## Dync2h1 Cytoplasmic dynein 2 heavy chain 1, Mus musculus

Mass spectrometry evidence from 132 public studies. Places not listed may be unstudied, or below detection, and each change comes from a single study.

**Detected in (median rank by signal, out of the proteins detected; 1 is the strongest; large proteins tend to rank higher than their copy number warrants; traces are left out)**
calvaria — #110 of 4600 (1 study)
round spermatids — #200 of 6100 (2 studies, 94 to 300)
alveolar type 2 cells — #200 of 3700 (1 study)
testis — #300 of 5200 (9 studies, middle half 53 to 850)
cortical GFP-negative cells — #310 of 3900 (2 studies, 160 to 460)
forebrain — #540 of 7600 (1 study)
cortical astrocytes — #710 of 6500 (1 study)
forearm bone — #740 of 6400 (1 study)
embryo head — #800 of 7400 (1 study)
primary neurons — #1000 of 9200 (1 study)
femur — #880 of 6200 (1 study)
pelvis — #890 of 6100 (1 study)
neocortex — #1000 of 5100 (1 study)
cardiomyocytes — #520 of 910 (1 study)
corpus callosum — #1200 of 4500 (1 study)
NSC-34 cells — #1400 of 6300 (1 study)
lineage-negative bone marrow cells — #1200 of 4000 (1 study)
brain endothelial cells — #1500 of 5800 (2 studies, 1100 to 1900)
spermatocytes — #1700 of 7000 (1 study)
naive CD4+ T cells — #1100 of 3100 (1 study)
MIN6 cells — #2000 of 8300 (1 study)
intestine — #2100 of 8000 (1 study)
spermatogonia — #1900 of 5900 (2 studies, 1500 to 2200)
striatum — #2200 of 7800 (3 studies, 1000 to 4200)
podocytes — #2200 of 7400 (1 study)
C2C12 myotubes — #1500 of 3600 (1 study)
mammary tumor cells — #1300 of 2700 (1 study)
anterior presomitic mesoderm — #2300 of 7500 (1 study)
skin fibroblasts — #2000 of 5400 (1 study)
somites — #2400 of 7500 (1 study)
sperm — #1900 of 4200 (1 study)
N9 microglia — #2500 of 6300 (1 study)
posterior presomitic mesoderm — #2700 of 7400 (1 study)
cortical neurons — #2600 of 6500 (4 studies, 2200 to 3700)
prefrontal cortex — #2600 of 6200 (1 study)
pancreatic islets — #3100 of 8400 (3 studies, 2100 to 4300)
cortico-hippocampal neurons — #2100 of 3800 (1 study)
cerebral cortex — #2900 of 6800 (2 studies, 2500 to 3300)
MutuDC cells — #2500 of 5200 (1 study)
cortical neurons (Mus musculus with West Nile virus) — #2500 of 4800 (1 study)
neural retina — #2600 of 5300 (1 study)
thalamus — #3400 of 8800 (1 study)
hippocampus — #2800 of 5800 (9 studies, middle half 1900 to 3200)
astrocytes — #3100 of 6800 (2 studies, 2200 to 4000)
glomeruli — #3700 of 9700 (1 study)
lung — #3500 of 8200 (6 studies, 1400 to 5400)
pancreatic epithelial cells — #2900 of 5400 (1 study)
fibroblasts — #3300 of 6400 (2 studies, 2500 to 4100)
kidney — #3100 of 5800 (14 studies, middle half 1800 to 4000)
retina — #2900 of 4800 (7 studies, 540 to 3300)
embryonic fibroblasts — #3400 of 6700 (6 studies, 2000 to 5200)
brain — #3400 of 6600 (13 studies, middle half 2400 to 4300)
C2C12 cells — #3600 of 7200 (1 study)
liver — #3700 of 7200 (4 studies, 1100 to 5300)
mini-oocytes — #3400 of 6000 (1 study)
microglia — #3400 of 6000 (3 studies, 2900 to 4000)
spinal cord stem cell cultures — #3300 of 4900 (1 study)
hippocampal neurons — #4200 of 8000 (1 study)
natural killer cells — #3200 of 4600 (1 study)
ovary — #4300 of 7900 (1 study)
spinal cord neural stem cells — #3500 of 5400 (1 study)
thoracic aorta — #4300 of 7900 (1 study)
embryonic cerebral cortex — #3900 of 6200 (2 studies, 3100 to 4700)
blood progenitor cells — #4500 of 8300 (1 study)
B16-F10 cells — #4500 of 7400 (1 study)
subcutaneous adipose tissue — #5100 of 8700 (1 study)
IMG microglial cells — #4700 of 7300 (1 study)
NIH-3T3 cells — #4600 of 6800 (1 study)
dorsal root ganglion — #5200 of 8800 (2 studies, 5100 to 5300)
stomach — #4800 of 7100 (1 study)
visceral adipose tissue — #5400 of 8700 (1 study)

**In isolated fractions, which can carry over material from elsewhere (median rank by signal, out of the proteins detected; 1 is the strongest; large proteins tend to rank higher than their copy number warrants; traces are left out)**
pachytene/diplotene/diakinesis spermatocytes, chromatin — #350 of 2000 (1 study)
dermal microvascular endothelial cells, extracellular vesicles — #810 of 3300 (1 study)
retina photoreceptor segments, photoreceptor segments — #890 of 3000 (1 study)

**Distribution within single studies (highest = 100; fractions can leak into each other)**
kidney 100, brain 90, liver 50
dorsal spinal cord 100, dorsal root ganglion 16

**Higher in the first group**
C2C12 mouse myoblast cells; Zbed6 knockout vs wild type: 2.1×
mouse embryonic stem cell-derived gastruloids; 96 h vs 0 h: quantified only in 96 h (n=3)
mouse embryonic stem cell-derived gastruloids; 120 h vs 0 h: quantified only in 120 h (n=3)
oocyte-like cells (mini-oocytes) induced in culture from mouse embryonic stem cells vs fully grown oocytes collected from ovaries of mice; 4F mini-oocytes (day 21) vs in vivo fully grown oocytes: 1.9× (n=3)
sorted male germ cells from mouse testis; zygotene vs leptotene spermatocytes: 1.8× (n=3)
sorted male germ cells from mouse testis; early pachytene vs zygotene spermatocytes: 2.3× (n=3)

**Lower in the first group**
secreted proteins in concentrated culture supernatant of mouse 9091 pancreatic cancer cells; trametinib plus nintedanib (3 days) vs untreated: 2.5× (n=3)
secreted proteins in concentrated culture supernatant of mouse 9091 pancreatic cancer cells; trametinib plus nintedanib (7 days) vs untreated: 2.4× (n=3)
hippocampus of 10-week-old male mice; CMTR1 conditional knockout (Emx1-Cre) vs wild type: 1.6× (n=4)
kidney of adult male C57Bl6 mice; 30% caloric restriction vs ad libitum feeding, both with vehicle: quantified only in ad libitum (n=5)
neocortex lysate of CD-1 mice; E15.5 vs E14: 1.8× (n=3)
testis of 11-month-old male mice; human aromatase overexpression (AROM+) vs wild type: 2.1× (n=3)
testis of six-week-old male C57 mice; NHWD870 (4 mg/kg, 3 weeks) vs untreated: 1.4× (n=3)

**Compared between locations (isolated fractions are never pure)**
Mus musculus; GFP-positive interneurons vs GFP-negative cells, both from sham mice: 1.5× lower (n=6)
Mus musculus; dorsal spinal cord vs dorsal root ganglia: 6.3× higher (n=6)
Mus musculus; liver vs brain: 1.8× lower (n=2)
Mus musculus nuclear extract; lung vs liver, ZT10: 2× lower (n=3)
mouse neural stem cells; nucleus vs cytosol: 1.6× lower (n=4)
Mus musculus; outer nuclear layer vs photoreceptor segments, in control mice: 2.3× lower (n=6)